== Rattus norvegicus Apoc1 (Apolipoprotein C-I) ==

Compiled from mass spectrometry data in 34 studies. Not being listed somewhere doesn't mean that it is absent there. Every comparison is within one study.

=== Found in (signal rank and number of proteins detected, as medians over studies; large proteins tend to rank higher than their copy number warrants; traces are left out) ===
• blood [#60 of 1400 (1 study)]
• blood plasma [#86 of 670 (2 studies, 70 to 100)]
• primary hepatocytes [#270 of 2200 (1 study)]
• glomerulus [#640 of 6200 (1 study)]
• urine [#390 of 1900 (1 study)]
• kidney tubules [#940 of 5900 (1 study)]
• liver [#930 of 3300 (11 studies, middle half 720 to 1600)]
• lung [#860 of 2700 (1 study)]
• heart [#1200 of 4200 (9 studies, middle half 910 to 1700)]
• kidney [#1200 of 2900 (5 studies, 1000 to 1700)]
• left atrium [#1700 of 5600 (1 study)]
• right atrium [#1800 of 5700 (1 study)]
• heart left ventricle [#1400 of 3400 (3 studies, 860 to 1800)]
• spleen [#1300 of 2600 (1 study)]
• left ventricle [#2000 of 5400 (1 study)]
• testis [#1500 of 2900 (3 studies, 1200 to 1600)]
• right ventricle [#2100 of 5300 (1 study)]
• neurointermediate lobe of pituitary [#3300 of 7400 (2 studies, 2900 to 3700)]
• spinal cord [#2700 of 5100 (2 studies, 1400 to 4100)]
• medial prefrontal cortex [#3100 of 4500 (1 study)]
• frontal cortex [#3300 of 4800 (1 study)]

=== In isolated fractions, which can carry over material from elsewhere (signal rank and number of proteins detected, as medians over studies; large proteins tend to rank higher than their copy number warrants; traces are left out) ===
• primary hepatocytes, culture medium [#150 of 720 (1 study)]
• liver, microsomes [#1100 of 5400 (1 study)]

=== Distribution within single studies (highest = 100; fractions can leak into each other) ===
• liver 100, heart 100, lung 59, kidney 40, down to brain 7

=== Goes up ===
• Walker 256 tumour-bearing vs healthy control, both sedentary [blood serum of adult rats]: 2.4x (n=5)
• trained Walker 256 tumour-bearing vs healthy sedentary control [blood serum of adult rats]: 1.8x (n=5)
• 4 h after 13.5 min ischemia-reperfusion vs early time point, without preconditioning [left ventricular myocardium of adult male Sprague-Dawley rats]: 3.5x (n=8)
• ZSF1 obese HFpEF vs WKY control [liver of rats]: 2.9x (n=5)
• cryoapplication spinal cord injury site vs intact (15 h) [spinal cord of adult Sprague-Dawley rats]: 11x (n=2)

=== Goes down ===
• ischemic preconditioning vs no preconditioning, 4 h after reperfusion from 13.5 min ischemia [left ventricular myocardium of adult male Sprague-Dawley rats]: 2.3x (n=8)

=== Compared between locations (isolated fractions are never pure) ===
• defect callus with scaffold vs contralateral bone, diabetic rats, 21 days [femoral bone tissue of rats]: 1.6x higher (n=4)
• liver vs brain [Rattus norvegicus]: 13x higher (n=8, technical repeats)
• skeletal muscle vs liver, both fresh frozen [Rattus norvegicus]: 11x lower (n=4)
• skeletal muscle vs heart [Rattus norvegicus]: 3.4x lower (n=8, technical repeats)
• testis vs liver, both fresh frozen [Rattus norvegicus]: 4x lower (n=4)
• testis vs liver [Rattus norvegicus]: 3.9x lower (n=3)